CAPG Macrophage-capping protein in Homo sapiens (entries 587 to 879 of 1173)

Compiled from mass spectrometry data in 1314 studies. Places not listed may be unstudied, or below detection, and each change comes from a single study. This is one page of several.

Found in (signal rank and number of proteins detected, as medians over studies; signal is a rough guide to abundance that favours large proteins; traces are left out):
* Huh7 cells (Homo sapiens with SARS coronavirus); no. 1800 of 6500 (1 study)
* duodenum; no. 840 of 1500 (1 study)
* skull; no. 1400 of 4200 (2 studies, 1200 to 1700)
* K562 cells; no. 1700 of 6100 (21 studies, middle half 1200 to 2200)
* A549 cells (Homo sapiens with Influenza B virus); no. 1600 of 5300 (1 study)
* coronary artery endothelial cells; no. 1400 of 3900 (4 studies, 1100 to 1500)
* SiHa cells; no. 850 of 1400 (1 study)
* Hep3B2.1-7 cells; no. 1800 of 6600 (1 study)
* MCF7 and T47D cells; no. 1900 of 7400 (1 study)
* glioma stem cells; no. 2100 of 8500 (2 studies, 1200 to 3000)
* cardiac fibroblasts; no. 1300 of 3200 (2 studies, 760 to 1800)
* SET-2 cells; no. 1800 of 5900 (1 study)
* hepatic stellate cells; no. 1800 of 6400 (1 study)
* tumor pericytes; no. 1700 of 5600 (1 study)
* cerebellar cortex; no. 900 of 1500 (1 study)
* adrenal medulla; no. 1100 of 2400 (1 study)
* embryonic stem cells; no. 2000 of 7200 (5 studies, 480 to 4500)
* foreskin fibroblasts; no. 1300 of 3000 (3 studies, 350 to 1800)
* SW1463 cells; no. 2200 of 8600 (1 study)
* HEL cells; no. 1800 of 5500 (1 study)
* A549 cells (Homo sapiens with Severe acute respiratory syndrome coronavirus 2); no. 1500 of 4100 (4 studies, 850 to 2200)
* entorhinal cortex; no. 1700 of 4800 (1 study)
* fibroblasts (Homo sapiens with Murine respirovirus); no. 2000 of 7300 (1 study)
* midbrain organoids; no. 1900 of 6300 (1 study)
* iPS cells; no. 1400 of 3400 (5 studies, 560 to 1600)
* frontal lobe; no. 1300 of 3000 (1 study)
* iPSC-derived midbrain progenitor cells; no. 2000 of 6700 (1 study)
* neural progenitor cells; no. 1900 of 5700 (1 study)
* H9 embryonic stem cells; no. 1700 of 4600 (1 study)
* adipose-derived stem cells; no. 1400 of 3100 (1 study)
* BJ fibroblasts; no. 1200 of 2500 (1 study)
* HUVEC-CS cells; no. 1900 of 5900 (1 study)
* GP2d cells; no. 2000 of 6200 (1 study)
* perirhinal cortex; no. 1700 of 4900 (1 study)
* temporal lobe; no. 1500 of 3800 (1 study)
* meninges; no. 1300 of 2800 (2 studies, 1200 to 1500)
* occipital cortex; no. 1500 of 3800 (1 study)
* cerebral cortex; no. 1900 of 5500 (5 studies, 990 to 2400)
* fibroblasts (Homo sapiens with Human betaherpesvirus 5); no. 2100 of 6900 (1 study)
* HEL92.1.7 cells; no. 1900 of 5800 (1 study)
* DLD-1 cells; no. 1700 of 4600 (7 studies, 1300 to 3200)
* cerebellum; no. 1600 of 3700 (5 studies, 1000 to 2200)
* WPMY-1 cells; no. 1400 of 3100 (1 study)
* NT2-D1 cells; no. 1800 of 4800 (1 study)
* U2OS cells; no. 1800 of 5200 (18 studies, middle half 1400 to 2300)
* cholangiocytes; no. 2200 of 7500 (1 study)
* adrenal gland; no. 2000 of 6300 (3 studies, 1500 to 2600)
* cancer-associated fibroblasts; no. 2100 of 6400 (1 study)
* diffuse intrinsic pontine glioma cells; no. 1600 of 3800 (1 study)
* placenta; no. 1200 of 2100 (2 studies, 730 to 1700)
* patient-derived glioblastoma cells; no. 1700 of 4100 (1 study)
* cultured cancer cells; no. 2400 of 8300 (1 study)
* pancreatic islets; no. 1800 of 4700 (3 studies, 1200 to 2300)
* KYSE-270 cells; no. 2400 of 8300 (1 study)
* A549-ACE2 cells; no. 2100 of 6000 (2 studies, 1100 to 3000)
* Merkel cell carcinoma xenograft tumor (Homo sapiens with Mus musculus); no. 2800 of 11000 (1 study)
* A549-ACE2 cells (Homo sapiens with Severe acute respiratory syndrome coronavirus 2); no. 2100 of 6000 (2 studies, 1100 to 3100)
* hepatocyte spheroids; no. 1500 of 3100 (2 studies, 1400 to 1600)
* pancreatic duct-like organoids; no. 1900 of 5200 (2 studies, 750 to 3100)
* iPSC-derived cardiomyocytes; no. 2200 of 6400 (4 studies, 1200 to 3100)
* paraganglioma; no. 1600 of 3500 (1 study)
* dermal microvascular endothelial cells; no. 2200 of 6700 (2 studies, 1000 to 3400)
* chorionic villi; no. 1100 of 1500 (1 study)
* BJ-5ta cells; no. 2200 of 6400 (1 study)
* Huh-7 Lunet cells; no. 1400 of 2700 (1 study)
* NIH:OVCAR-3 cells; no. 1900 of 4900 (1 study)
* neuroepithelial stem cells; no. 1600 of 3200 (1 study)
* SK-BR-3 cells; no. 2100 of 5700 (2 studies, 1000 to 3200)
* A549-hACE2 cells; no. 2300 of 6700 (1 study)
* H460 cells; no. 2300 of 6500 (1 study)
* parietal cortex; no. 1700 of 3700 (1 study)
* thoracic aorta; no. 2300 of 6800 (1 study)
* liver sinusoidal endothelial cells; no. 2400 of 6800 (1 study)
* induced hepatocytes; no. 2200 of 5900 (1 study)
* HBLAK cells; no. 1400 of 2400 (1 study)
* soleus muscle; no. 2000 of 4700 (2 studies, 1800 to 2200)
* pelvis bone marrow; no. 2200 of 5500 (1 study)
* A549-hACE2 cells (Homo sapiens with Severe acute respiratory syndrome coronavirus 2); no. 2400 of 6700 (1 study)
* aortic endothelial cells; no. 2300 of 6100 (2 studies, 2100 to 2500)
* dentate gyrus; no. 2100 of 4900 (1 study)
* A549 cells (Homo sapiens with Simian adenovirus Y25 with Severe acute respiratory syndrome coronavirus 2); no. 2400 of 6400 (1 study)
* HPNE cells; no. 2100 of 4900 (1 study)
* right atrium; no. 2100 of 5200 (2 studies, 1800 to 2500)
* RD cells (Homo sapiens with Enterovirus A71); no. 1500 of 2600 (1 study)
* skeletal muscle; no. 1700 of 3200 (3 studies, 1100 to 2400)
* EBC-1 cells; no. 2100 of 5000 (2 studies, 1400 to 2800)
* SU.86.86 cells; no. 2700 of 7900 (1 study)
* Caco-2 cells; no. 2500 of 6800 (3 studies, 2200 to 2600)
* TIG-3 cells; no. 2500 of 6700 (1 study)
* cerebral organoids; no. 2600 of 7500 (3 studies, 1600 to 3800)
* trigeminal ganglion; no. 1500 of 2300 (1 study)
* VL-17A cells; no. 2400 of 6100 (1 study)
* HepG2 cells; no. 2500 of 6700 (14 studies, middle half 1600 to 2800)
* telencephalic organoids; no. 2400 of 5900 (1 study)
* KURAMOCHI cells; no. 2200 of 5100 (1 study)
* Caco-2 cells (Homo sapiens with Severe acute respiratory syndrome coronavirus 2); no. 2500 of 6300 (2 studies, 2300 to 2600)
* HSMM-C3 cells; no. 2000 of 4100 (1 study)
* N/TERT-1 keratinocytes; no. 2600 of 6900 (1 study)
* liver; no. 2200 of 4900 (15 studies, middle half 1900 to 2500)
* 22Rv1 cells; no. 2200 of 5100 (3 studies, 940 to 3700)
* MRC-5 cells (Homo sapiens with Simian adenovirus Y25 with Severe acute respiratory syndrome coronavirus 2); no. 2400 of 5900 (1 study)
* medulloblastoma; no. 2800 of 7700 (2 studies, 2700 to 2900)
* double-positive cells; no. 2400 of 5800 (1 study)
* prostate cancer cells; no. 2700 of 7100 (3 studies, 1100 to 4200)
* JeKo-1 cells; no. 2400 of 5500 (1 study)
* CA1 region of hippocampus; no. 2400 of 5300 (1 study)
* MelJuSo cells; no. 2300 of 5000 (2 studies, 1200 to 3300)
* right atrial appendage; no. 2000 of 3900 (1 study)
* blastocyst; no. 2500 of 5800 (1 study)
* iPSC-derived cardiac cells; no. 2700 of 6800 (1 study)
* medulloblastoma tumor; no. 3000 of 8300 (1 study)
* Ramos cells; no. 2700 of 6700 (2 studies, 2300 to 3100)
* UT-7 cells; no. 2600 of 5900 (1 study)
* pheochromocytoma cells; no. 2000 of 3600 (1 study)
* NCI-H2030 cells; no. 2400 of 5000 (1 study)
* Huh7 xenograft tumor (Homo sapiens with Mus musculus); no. 2300 of 4400 (1 study)
* C3A cells; no. 2000 of 3400 (1 study)
* middle temporal gyrus; no. 2000 of 3200 (1 study)
* myocardium; no. 1800 of 2800 (1 study)
* CHLA-266 cells; no. 1800 of 2700 (1 study)
* left atrium; no. 2500 of 5300 (1 study)
* neurons; no. 2600 of 5800 (1 study)
* BT-474 cells; no. 3000 of 7300 (2 studies, 1000 to 4900)
* Ewing sarcoma cells; no. 3000 of 7300 (1 study)
* BxPC-3 cells; no. 2000 of 3300 (3 studies, 550 to 2000)
* HEK293T cells; no. 2800 of 6200 (5 studies, 2500 to 5800)
* stem cell-derived cerebral organoids; no. 2700 of 5600 (1 study)
* skull bone marrow; no. 2400 of 4300 (1 study)
* cardiac microtissue; no. 2100 of 3300 (1 study)
* LS174T cells; no. 2200 of 3500 (1 study)
* MEG-01 cells; no. 3200 of 7300 (2 studies, 1300 to 5100)
* glioblastoma primary cells; no. 2100 of 3200 (1 study)
* SUM159PT cells; no. 2900 of 6000 (4 studies, 1700 to 3800)
* RC-K8 cells; no. 3300 of 7800 (1 study)
* iPSC-derived midbrain dopaminergic neurons; no. 3100 of 6800 (2 studies, 2200 to 4100)
* sensorimotor cortex; no. 2200 of 3200 (1 study)
* iPSC-derived neurons; no. 3200 of 6600 (3 studies, 2900 to 3900)
* iPSC-derived podocytes; no. 2300 of 3400 (1 study)
* cardiac organoids; no. 2800 of 5200 (2 studies, 2400 to 3300)
* JJN-3 cells; no. 3700 of 8400 (1 study)
* granulosa cells; no. 3100 of 5700 (1 study)
* Ishikawa cells; no. 3000 of 5400 (2 studies, 2000 to 4000)
* intracellular in epithelial cells (Pseudomonas aeruginosa with Homo sapiens); no. 2700 of 4200 (1 study)
* MM1 cells; no. 3100 of 5400 (3 studies, 56 to 3700)
* lymphoma cell lines; no. 4000 of 9100 (1 study)
* vertebra bone marrow; no. 3100 of 5400 (1 study)
* retinal pigment epithelium; no. 3600 of 7100 (1 study)
* iPSC-derived neural cells; no. 3900 of 8300 (1 study)
* hippocampal graft (Homo sapiens with Mus musculus); no. 3800 of 7600 (1 study)
* A549-ACE2 cells (Homo sapiens with Severe acute respiratory syndrome-related coronavirus); no. 3300 of 5700 (1 study)
* BT-20 cells; no. 3500 of 6000 (2 studies, 1900 to 5000)
* cortical organoids; no. 3100 of 4800 (1 study)
* valve interstitial cells; no. 4000 of 7600 (1 study)
* left ventricle; no. 3300 of 5000 (1 study)
* temporal cortex; no. 3500 of 5300 (1 study)
* HEK293 cells; no. 4000 of 6600 (9 studies, middle half 2700 to 4700)
* QBI-293 cells; no. 4100 of 7000 (1 study)
* GSC456 glioblastoma stem cells; no. 4100 of 7000 (1 study)
* iPSC-derived dopaminergic neurons; no. 4700 of 8800 (1 study)
* induced neurons; no. 4800 of 8700 (2 studies, 4800 to 4900)
* KBM-7 cells; no. 4600 of 7500 (1 study)
* embryoid bodies; no. 4600 of 7200 (1 study)
* SNU-423 cells; no. 4400 of 6600 (1 study)
* MD55A3 cells; no. 5100 of 7700 (1 study)
* iPSC-derived astrocytes (Homo sapiens with JC polyomavirus); no. 5200 of 7600 (1 study)
* NCI-H929 cells; no. 5600 of 8500 (1 study)

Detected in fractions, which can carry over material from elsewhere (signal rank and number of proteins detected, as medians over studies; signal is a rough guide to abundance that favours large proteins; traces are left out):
* circulating angiogenic cells, culture medium; no. 17 of 1100 (1 study)
* monocyte-derived macrophages, culture medium; no. 28 of 930 (1 study)
* 3D bone model, culture medium; no. 44 of 2300 (1 study)
* U937 cells, culture medium; no. 47 of 2100 (1 study)
* MDA-MB-231 cells, cytosol; no. 95 of 4200 (1 study)
* neutrophils, cytosol; no. 50 of 980 (2 studies, 48 to 52)
* Capan-2 cells, culture medium; no. 39 of 560 (1 study)
* MDA-MB-231 cells, nucleus; no. 130 of 4600 (1 study)
* MDA-MB-231 cells, membranes; no. 140 of 4300 (1 study)
* U937-derived macrophages, culture medium; no. 31 of 180 (1 study)
* THP-1 macrophages, culture medium; no. 74 of 970 (3 studies, 53 to 140)
* HBEC34-KT cells, culture medium; no. 170 of 5000 (1 study)
* MCF10A cells, extracellular vesicles; no. 130 of 2100 (1 study)
* lung, soluble fraction; no. 160 of 2300 (1 study)
* MDA-MB-231 cells, culture medium; no. 200 of 2700 (3 studies, 100 to 700)
* urine, extracellular vesicles; no. 160 of 1700 (5 studies, 79 to 540)
* MCF7 cells, cytosol; no. 110 of 810 (1 study)
* bronchoalveolar lavage fluid, depleted of abundant proteins; no. 140 of 1200 (2 studies, 120 to 160)
* pancreatic ductal adenocarcinoma cells, secretome; no. 220 of 3100 (1 study)
* seminal plasma, extracellular vesicles; no. 200 of 2200 (1 study)
* AsPC-1 cells, culture medium; no. 160 of 1300 (1 study)
* breast cancer bone metastatic cells, Dact1 condensates; no. 150 of 1100 (1 study)
* gastric mucus, mucus; no. 150 of 970 (1 study)
* CD14+ monocytes, cell surface; no. 110 of 500 (1 study)
* MDA-MB-231 cells, sheddome supernatant; no. 220 of 2100 (1 study)
* LS1034 cells, culture medium; no. 370 of 5700 (1 study)
* 16HBE14o- cells, extracellular vesicles; no. 170 of 1200 (1 study)
* activated naive B cells, cytoplasm; no. 120 of 560 (1 study)
* cancer-associated myofibroblasts, culture medium; no. 160 of 1000 (1 study)
* IGR37 cells, insoluble secretome fraction; no. 110 of 420 (1 study)
* IMR-90 cells, soluble fraction; no. 450 of 7100 (1 study)
* HT-29 cells, culture medium; no. 250 of 2200 (1 study)
* BEAS-2B cells, cytoplasm; no. 340 of 3800 (1 study)
* salivary pellicle, 3-min pellicle; no. 100 of 350 (1 study)
* COLO 205 cells, culture medium; no. 260 of 2200 (1 study)
* skin, cellular extract; no. 220 of 1500 (1 study)
* PANC-1 cells, culture medium; no. 280 of 2200 (2 studies, 190 to 360)
* salivary pellicle, pellicle; no. 130 of 450 (1 study)
* LoVo cells, culture medium; no. 280 of 2100 (1 study)
* colorectal cancer cell lines, culture medium; no. 400 of 4100 (1 study)
* apoptotic bodies, extracellular vesicles; no. 300 of 2200 (1 study)
* engineered vascular tissue, soluble extract; no. 590 of 8100 (1 study)
* C91/PL cells, virions (Homo sapiens with Human T-lymphotropic virus 1); no. 300 of 2100 (1 study)
* wound fluid, peptide fraction (<30 kDa filtrate); no. 200 of 840 (1 study)
* Jurkat cells, extracellular vesicles; no. 460 of 4600 (1 study)
* pancreatic cancer cell lines, culture medium; no. 370 of 2900 (2 studies, 300 to 440)
* neutrophils, neutrophil extracellular traps; no. 170 of 640 (1 study)
* PLB-985 cells, extracellular vesicles; no. 280 of 1500 (1 study)
* keratinocytes, culture medium; no. 300 of 1600 (1 study)
* PLB-985 cells, extracellular vesicles (Homo sapiens with Aspergillus fumigatus); no. 290 of 1500 (1 study)
* HPDE cells, culture medium; no. 330 of 2000 (1 study)
* naive pluripotent stem cells, chromatin; no. 560 of 5600 (1 study)
* SiHa cells, cytoplasm; no. 350 of 2200 (1 study)
* saliva, extracellular vesicles; no. 260 of 1100 (1 study)
* BxPC-3 cells, culture medium; no. 390 of 2600 (1 study)
* myotubes, culture medium; no. 380 of 2500 (1 study)
* adipocytes, culture medium; no. 310 of 1600 (1 study)
* MIA PaCa-2 cells, soluble fraction; no. 350 of 2000 (1 study)
* THP-1 cells, culture medium; no. 350 of 2000 (1 study)
* COLO 205 cells, extracellular vesicles; no. 360 of 2100 (1 study)
* HCT116 cells, cytoplasm; no. 450 of 3200 (1 study)
* MIA PaCa-2 cells, culture medium; no. 410 of 2600 (2 studies, 340 to 480)
* leukocyte- and platelet-rich fibrin, culture medium; no. 240 of 900 (1 study)
* RKO cells, culture medium; no. 390 of 2200 (1 study)
* OE21 cells, culture medium; no. 290 of 1200 (1 study)
* nasal epithelial cells, mucus; no. 540 of 4000 (1 study)
* pancreatic cancer cell lines, cell surface; no. 510 of 3600 (1 study)
* carotid atherosclerotic plaque, extracellular vesicles; no. 260 of 900 (1 study)
* blood, depleted of abundant proteins; no. 290 of 1100 (1 study)
* SW480 cells, culture medium; no. 550 of 3700 (2 studies, 530 to 560)
* HT-29 cells, extracellular vesicles; no. 440 of 2300 (1 study)
* ascites, extracellular vesicles; no. 500 of 2900 (1 study)
* MOLM-14 cells, extracellular vesicles; no. 490 of 2800 (1 study)
* HS-5 cells, culture medium; no. 400 of 1900 (1 study)
* bronchial epithelial cells, mucus; no. 590 of 4000 (1 study)
* H2228 cells, culture medium; no. 340 of 1300 (1 study)
* MDA-MB-231 cells, extracellular vesicles; no. 430 of 2000 (3 studies, 140 to 500)
* engineered vascular tissue, ECM-enriched extract (guanidine); no. 860 of 7800 (1 study)
* cancer-associated fibroblasts, culture medium; no. 620 of 4100 (1 study)
* HaCaT cells, culture medium; no. 330 of 1100 (1 study)
* amniotic fluid, extracellular vesicles; no. 580 of 3400 (3 studies, 340 to 1100)
* stomach, ultrafiltrate below 10 kDa; no. 410 of 1700 (1 study)
* dental pulp stem cells, culture medium; no. 490 of 2300 (1 study)
* HCT116 cells, membranes; no. 630 of 3800 (1 study)
* NCI-H358 cells in decellularized lung scaffold, extracellular matrix extract (Homo sapiens with Rattus norvegicus); no. 560 of 3000 (1 study)
* Jurkat cells, SMA-resistant membranes; no. 400 of 1500 (1 study)
* glioblastoma cells, culture medium; no. 510 of 2400 (1 study)
* MDS-L cells, nucleus; no. 530 of 2400 (1 study)
* fibroblasts, cytosol; no. 860 of 6100 (1 study)
* LoVo cells, extracellular vesicles; no. 490 of 2000 (1 study)
* MDA-MB-468 cells, culture medium; no. 550 of 2400 (1 study)
* fibroblasts, cytosol (Homo sapiens with Murine respirovirus); no. 860 of 5900 (1 study)
* HUVEC, culture medium; no. 640 of 3100 (1 study)
* OMM2.5 cells, extracellular vesicles; no. 460 of 1600 (1 study)
* SUIT-2 cells, culture medium; no. 510 of 1900 (1 study)
* HCT116 cells, culture medium; no. 590 of 2400 (2 studies, 450 to 720)
* lung cancer cell lines, culture medium; no. 780 of 4100 (1 study)
* HNSCC cell lines, culture medium; no. 660 of 3000 (1 study)
* brain microvascular endothelial cells, culture medium; no. 500 of 1700 (1 study)
* bone marrow mesenchymal stromal cells, culture medium; no. 540 of 1900 (1 study)
* MOLM-13 cells, mitochondria; no. 560 of 2100 (1 study)
* foreskin fibroblasts, cytoplasm; no. 1000 of 5900 (1 study)
* SW480 cells, extracellular vesicles; no. 600 of 2000 (1 study)
* HIPEC cells, extracellular vesicles (Homo sapiens with Human betaherpesvirus 5); no. 640 of 2300 (1 study)
* fetal cortex cerebroids, cellular CHAPS-soluble fraction; no. 730 of 2700 (1 study)
* KE-37 cells, centrosomes; no. 800 of 3000 (1 study)
* KG-1a cells, SMA-resistant membranes; no. 750 of 2700 (1 study)
* white matter, extracellular vesicles; no. 870 of 3500 (1 study)
* kidney organoids, cellular fraction; no. 950 of 4100 (1 study)
* iPSC-derived cardiac fibroblast matrix, decellularized extracellular matrix; no. 1100 of 5700 (1 study)
* K562 cells, NP-40-soluble fraction; no. 1100 of 5400 (1 study)
* kidney organoids, extracellular matrix; no. 920 of 3500 (1 study)
* colorectal cancer organoids, culture medium; no. 970 of 3700 (1 study)
* iPSC-derived astrocytes, culture medium; no. 900 of 3100 (1 study)
* Huh7 cells, cytoplasm; no. 1200 of 5700 (1 study)
* angular gyrus, sarkosyl-insoluble fraction; no. 1100 of 4000 (1 study)
* BLaER1 cells, chromatin; no. 1200 of 4800 (1 study)
* hippocampus, RIPA buffer extract; no. 1200 of 4200 (1 study)
* retina, RIPA buffer extract; no. 1300 of 4600 (1 study)
* spinal cord, synaptoneurosomes; no. 1600 of 5500 (1 study)
* IMR-90 cells, insoluble fraction; no. 2200 of 7300 (1 study)

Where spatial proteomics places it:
* cytosol; U2OS cells, HFFF2 cells, HEK293 cells, SGBS adipocytes, SGBS preadipocytes, THP-1 cells, HaCaT cells, CFBE41o- cells, A549 cells

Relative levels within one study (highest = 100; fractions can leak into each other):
* pleura cancer cell lines 100, stomach cancer cell lines 54, thyroid cancer cells 53, kidney cancer cell lines 46, down to autonomic ganglia cancer cell lines 5
* ABC-1 cells 100, RERF-LC-KJ cells 94, PC-3 cells 11
* HCC70 cells 100, HCC1937 cells 45, BT-549 cells 34, HCC1569 cells 20, down to LCC2 cells 12
* MDA-MB-157 cells 100, HCC38 cells 98, SUM149PT cells 69, HCC1143 cells 67, down to HCC1419 cells 23
* HCC1937 cells 100, MDA-MB-231 cells 86, BT-549 cells 61, MDA-MB-468 cells 57, down to HCC1599 cells 34